# Aspartate aminotransferase 3, chloroplastic (ASP3) in Arabidopsis thaliana [P46644]

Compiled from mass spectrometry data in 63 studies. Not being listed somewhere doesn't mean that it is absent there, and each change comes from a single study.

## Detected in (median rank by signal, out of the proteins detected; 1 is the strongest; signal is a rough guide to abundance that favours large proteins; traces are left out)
* cell suspension culture; rank 57 of 4800 (1 study)
* root; rank 370 of 4800 (7 studies, 150 to 1000)
* seedling (Arabidopsis thaliana with Actinacidiphila bryophytorum); rank 360 of 2400 (1 study)
* dry seed; rank 410 of 2800 (1 study)
* seedling (Arabidopsis thaliana with Actinacidiphila cocklensis); rank 390 of 2400 (1 study)
* seed; rank 320 of 1400 (3 studies, 300 to 480)
* cultured cells; rank 550 of 3500 (3 studies, 310 to 910)
* whole plant; rank 850 of 4600 (5 studies, 340 to 2700)
* rosette; rank 930 of 3800 (3 studies, 860 to 960)
* seedling; rank 940 of 3800 (17 studies, middle half 440 to 1400)
* leaf; rank 960 of 2800 (9 studies, middle half 600 to 1200)
* leaf epidermis; rank 1200 of 3700 (1 study)
* leaf epidermis (Arabidopsis thaliana with Fusarium graminearum); rank 1200 of 3600 (1 study)
* shoot; rank 1400 of 4400 (5 studies, 330 to 2500)
* mature pollen; rank 1400 of 3700 (1 study)

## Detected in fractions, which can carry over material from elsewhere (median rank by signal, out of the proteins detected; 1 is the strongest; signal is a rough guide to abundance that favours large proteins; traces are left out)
* leaf, membranes; rank 24 of 1500 (1 study)
* hypocotyl, cytosol; rank 180 of 2900 (1 study)
* cell suspension culture, soluble fraction; rank 330 of 6000 (1 study)
* pollen, mitochondria; rank 150 of 880 (1 study)
* cotyledon, soluble fraction; rank 340 of 1800 (1 study)
* hypocotyl, membranes; rank 270 of 910 (1 study)
* leaf apoplast, apoplastic fluid (Arabidopsis thaliana with Albugo candida); rank 550 of 2000 (1 study)
* seed, monosomes; rank 1000 of 6300 (1 study)
* inflorescence, nuclei-enriched extract; rank 740 of 3200 (1 study)
* seed, polysomes; rank 1500 of 5300 (1 study)

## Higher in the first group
* cold acclimation vs non-acclimated — apoplastic cell wall-associated proteins extracted with CaCl2 from rosettes of Arabidopsis thaliana accession Col-0 — 2× (n=4)
* 26 h vs 6 h after imbibition — seeds of Arabidopsis thaliana Col-0 — 2.3× (n=3)
* 48 h vs 26 h after imbibition — seeds of Arabidopsis thaliana Col-0 — 1.5× (n=3)
* imbibed (48 h) vs after-ripened seeds, monosomal fraction — seeds of Arabidopsis thaliana accession Col-0 — 5.1× (n=3)
* imbibed (48 h) vs freshly harvested seeds, polysomal fraction — seeds of Arabidopsis thaliana accession Col-0 — 3.8× (n=3)
* var1-1 mutant vs wild type, under cold stress at 12 °C — whole Arabidopsis thaliana plants — 1.7× (n=3)
* proUBQ10::sfGFP-MfnG (OMY-producing) vs wild type — shoots of 14-day-old Arabidopsis thaliana seedlings grown on MS Gelzan plates — 1.7× (n=3)
* light-grown vs dark-grown — Arabidopsis thaliana cell suspension cultures — 2× (n=4)
* carbon starvation vs control with carbon, in atg5 knockout — Arabidopsis thaliana plants — 1.7× (n=4)
* carbon starvation vs control with carbon, in atg7 knockout — Arabidopsis thaliana plants — 1.9× (n=4)
* carbon starvation vs control with carbon, in atg8 nine-gene mutant — Arabidopsis thaliana plants — 1.8× (n=4)

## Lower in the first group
* 72 h vs 48 h after imbibition — seeds of Arabidopsis thaliana Col-0 — 1.8× (n=3)
* Cvi-0 vs Col-0, imbibed seeds, polysomal fraction — seeds of Arabidopsis thaliana accession Cvi-0 vs seeds of Arabidopsis thaliana accession Col-0 — 2.3× (n=3)
* 24 h white light vs 0 h (etiolated) — whole seedlings of Arabidopsis thaliana Col-0 grown 3 days in the dark — 1.7× (n=3)
* 72 h white light vs 0 h (etiolated) — whole seedlings of Arabidopsis thaliana Col-0 grown 3 days in the dark — 3× (n=3)
* 96 h white light vs 0 h (etiolated) — whole seedlings of Arabidopsis thaliana Col-0 grown 3 days in the dark — 3.1× (n=3)
* nitrogen starvation vs control with nitrogen — Arabidopsis thaliana Col-0 plants — 1.8× (n=4)

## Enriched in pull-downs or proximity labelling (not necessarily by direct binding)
* YFP-RH3 pull-down vs untransformed control, Pst DC3000 (HopZ1a) inoculated — anti-GFP pull-downs from leaves of adult Arabidopsis thaliana plants inoculated with Pseudomonas syringae pv. tomato DC3000 (HopZ1a) — 2.9× (n=3)
* MTF BirA mitochondrial pull-down vs wild-type control pull-down — streptavidin pull-downs of mitochondria from Arabidopsis thaliana root cell cultures — 2.4× (n=3)
* mRACE pull-down of MTF-labelled mitochondria vs wild-type negative control, root cultures — mRACE affinity purifications from Arabidopsis thaliana root cultures — 2.8× (n=3)
* mRACE pull-down of MTF-labelled mitochondria vs wild-type negative control, seedlings — mRACE affinity purifications from seedlings of Arabidopsis thaliana — 2.5× (n=4)
* AtGRP7 RNA bait pull-down vs empty beads — AtGRP7 RNA-bait pull-downs from nuclear protein extract of Arabidopsis thaliana seedlings vs empty-bead pull-downs from nuclear protein extract of Arabidopsis thaliana seedlings — 2.4× (n=4)
* SWP73A-YFP pull-down vs YFP-only control — anti-GFP pull-downs from three-week-old Arabidopsis thaliana plants — 2× (n=6)